== Ola1 – Obg-like ATPase 1 in Rattus norvegicus ==

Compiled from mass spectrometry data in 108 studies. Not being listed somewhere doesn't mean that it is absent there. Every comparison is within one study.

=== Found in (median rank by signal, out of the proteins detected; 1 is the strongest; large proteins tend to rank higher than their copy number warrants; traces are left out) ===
  lateral septum  #160 of 3800 (1 study)
  cerebellar white matter  #260 of 4900 (1 study)
  RCS cells  #220 of 3400 (1 study)
  heart primordium  #400 of 7200 (1 study)
  primitive heart tube  #420 of 7100 (1 study)
  spinal dorsal horn  #210 of 1700 (1 study)
  cerebellum molecular layer  #370 of 5100 (1 study)
  left ventricle  #380 of 5400 (1 study)
  medial amygdala  #410 of 4500 (1 study)
  cultured neuronal cells  #500 of 6300 (1 study)
  neurointermediate lobe of pituitary  #540 of 7400 (2 studies, 480 to 600)
  right atrium  #490 of 5700 (1 study)
  frontal cortex  #490 of 5800 (2 studies, 340 to 650)
  trigeminal ganglion  #450 of 4800 (1 study)
  nucleus accumbens  #520 of 5900 (2 studies, 450 to 580)
  left atrium  #520 of 5600 (1 study)
  right ventricle  #400 of 3200 (2 studies, 400 to 410)
  cortical neurons  #430 of 3300 (2 studies, 360 to 510)
  PC12 cells  #460 of 3600 (3 studies, 250 to 760)
  skeletal muscle  #400 of 2600 (2 studies, 310 to 490)
  plantaris muscle  #260 of 1100 (1 study)
  INS-1 832/13 cells  #480 of 3200 (1 study)
  hippocampus  #550 of 4200 (10 studies, middle half 510 to 760)
  thymus  #530 of 3800 (1 study)
  muscle  #330 of 1400 (1 study)
  spinal cord  #650 of 5500 (4 studies, 330 to 790)
  spermatocytes  #590 of 4300 (1 study)
  heart left ventricle  #520 of 3300 (4 studies, 290 to 1000)
  neocortex  #520 of 3300 (1 study)
  cardiac fibroblasts  #490 of 2800 (1 study)
  spermatids  #620 of 4200 (1 study)
  brain  #560 of 3200 (9 studies, middle half 450 to 600)
  submandibular gland  #680 of 4700 (1 study)
  INS-1E cells  #810 of 6300 (2 studies, 760 to 860)
  INS-1 cells  #740 of 5000 (1 study)
  prostate  #680 of 3900 (1 study)
  heart  #530 of 2100 (13 studies, middle half 420 to 810)
  gastrocnemius muscle  #240 of 400 (1 study)
  spleen  #610 of 2600 (1 study)
  NR8383 cells  #930 of 6000 (1 study)
  astrocytes  #570 of 2200 (2 studies, 540 to 590)
  cardiomyocytes  #780 of 3500 (4 studies, 470 to 1000)
  blood  #480 of 1400 (1 study)
  Sertoli cells  #890 of 4400 (1 study)
  testis  #740 of 3000 (4 studies, 630 to 940)
  ovary  #670 of 2400 (1 study)
  kidney tubules  #1100 of 5900 (1 study)
  medial prefrontal cortex  #990 of 4500 (1 study)
  lung  #1100 of 5100 (3 studies, 830 to 1200)
  tibialis anterior muscle  #390 of 640 (1 study)
  kidney  #1100 of 4000 (6 studies, 900 to 1300)
  liver  #1000 of 3300 (13 studies, middle half 950 to 1000)
  heart ventricle  #800 of 2100 (1 study)
  cerebral cortex  #1100 of 3900 (1 study)
  cochlea  #830 of 2000 (1 study)
  cerebrospinal fluid  #580 of 990 (1 study)
  R28 cells  #1200 of 4200 (1 study)
  C6 cells  #620 of 1100 (2 studies, 520 to 720)
  glomerulus  #1500 of 6200 (1 study)
  bone marrow mesenchymal stromal cells  #1700 of 7300 (1 study)
  visual cortex  #880 of 1900 (1 study)
  oligodendrocyte precursor cells  #1200 of 3400 (1 study)
  colon  #960 of 1800 (1 study)
  cardiomyocyte-neuron co-culture  #1200 of 2500 (1 study)
  urine  #1100 of 1900 (1 study)
  primary hepatocytes  #1200 of 2200 (1 study)
  atrial cardiomyocytes  #2300 of 4400 (1 study)

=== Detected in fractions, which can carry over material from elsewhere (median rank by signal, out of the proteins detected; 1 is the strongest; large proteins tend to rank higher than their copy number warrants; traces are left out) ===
  INS-1E cells, cytoplasm  #280 of 6800 (1 study)
  frontal cortex, synaptosomes  #480 of 6700 (1 study)
  cultured neurons, membranes  #460 of 2300 (1 study)
  prefrontal cortex, cytosol  #320 of 1200 (2 studies)
  PC12 cells, culture medium  #520 of 1900 (1 study)
  hippocampus, synaptoneurosomes  #910 of 3800 (1 study)

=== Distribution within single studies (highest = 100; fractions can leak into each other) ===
  skeletal muscle 100, brain 77, heart 52, testis 40, down to lung 24
  skeletal muscle 100, testis 47, kidney 42, lung 34
  brain 100, testis 72, kidney 52, liver 48
  tumor cell spheroids 100, angiotumoroids 85, microvascular fragment spheroids 45
  fractions of INS-1E cells: cytoplasm 100, whole 27, nucleus 2, membranes 2

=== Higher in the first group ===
  angiotumoroids of primary rat breast tumor cells co-cultured with adipose-derived microvascular fragments in low-attachment culture vs spheroids of rat adipose-derived microvascular fragments grown in low-attachment culture; angiotumoroid (tumor cells plus microvascular fragments) vs microvascular fragment spheroid: 1.9-fold (n=4)
  membrane-enriched fraction of rat L6 myoblast cell line differentiated into myotubes; 7-day myotubes vs undifferentiated myoblasts: 1.5-fold (n=3)

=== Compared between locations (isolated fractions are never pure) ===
  Rattus norvegicus; brain vs liver: 1.9-fold higher (n=3)
  Rattus norvegicus INS-1E cells; cytoplasm vs total lysate: 3-fold higher (n=3)
  Rattus norvegicus INS-1E cells; membrane fraction vs total lysate: 19-fold lower (n=3)
  Rattus norvegicus INS-1E cells; nucleus vs total lysate: 12-fold lower (n=3)
  Rattus norvegicus; tubules vs glomeruli, after ex vivo perifusion: 2-fold higher (n=3)
  heart tissue of rats; left atrium vs left ventricle: 1.8-fold lower (n=3)
  Rattus norvegicus; liver vs brain: 3.3-fold lower (n=8, technical repeats)
  Rattus norvegicus; skeletal muscle vs liver, both fresh frozen: 3.3-fold higher (n=4)
  Rattus norvegicus; skeletal muscle vs heart: 2.3-fold higher (n=8, technical repeats)
  Rattus norvegicus; leg muscle vs kidney: 2.6-fold higher (n=4)